TENM1 (Teneurin-1) in Homo sapiens

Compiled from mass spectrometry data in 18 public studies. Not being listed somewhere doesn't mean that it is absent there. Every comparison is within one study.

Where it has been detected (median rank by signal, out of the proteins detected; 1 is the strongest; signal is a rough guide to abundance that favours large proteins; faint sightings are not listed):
cortical organoids | #2100 of 6100 (1 study)
CA1 region of hippocampus | #2900 of 5300 (1 study)
Ewing sarcoma cells | #3600 of 7300 (1 study)
iPSC-derived cortical neurons | #3100 of 4600 (1 study)
prefrontal cortex | #4400 of 8500 (1 study)
A673 cells | #3900 of 6300 (1 study)
induced neurons | #4700 of 8000 (2 studies, 3300 to 6000)
medulloblastoma | #4800 of 8200 (1 study)
medulloblastoma tumor | #4900 of 8300 (1 study)
Merkel cell carcinoma xenograft tumor (Homo sapiens with Mus musculus) | #6100 of 11000 (1 study)
iPSC-derived neural cells | #5600 of 8300 (1 study)
colorectal tumor | #6200 of 10000 (1 study)
lymphoma cell lines | #6000 of 9100 (1 study)

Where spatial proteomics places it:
plasma membrane | iNeurons

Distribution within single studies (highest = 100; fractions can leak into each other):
fractions of neural stem cells: nucleus 100, whole 40, cytosol 20

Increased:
osteogenic induction for 14 days vs growth medium (day 0), mock control cells — human ASC/TERT1 adipose-derived mesenchymal stem cells carrying an empty vector — 3.3x (n=3)
cortical organoids (IDMA medium) vs undifferentiated iPSCs — 10-week cortical organoids differentiated from human induced pluripotent stem cells vs human induced pluripotent stem cells (UCLiOO017-A-1 line) — quantified only in IDMA organoid (n=3)
cortical organoids (BrainPhys medium) vs undifferentiated iPSCs — 10-week cortical organoids differentiated from human induced pluripotent stem cells vs human induced pluripotent stem cells (UCLiOO017-A-1 line) — quantified only in BrainPhys organoid (n=3)
10 µM DUBTAC A1 (48 h) vs DMSO — human Huh7 cells — 1.5x (n=3)

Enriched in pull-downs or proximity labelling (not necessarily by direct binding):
nanoparticle set B enrichment vs no nanoparticles — human cerebrospinal fluid peptides in the flow-through of mixed-mode anion exchange glycopeptide enrichment — quantified only in Nanoparticle B (n=2)

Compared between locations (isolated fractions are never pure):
nucleus vs cytosol — human neural stem cells — 4.9x higher (n=4)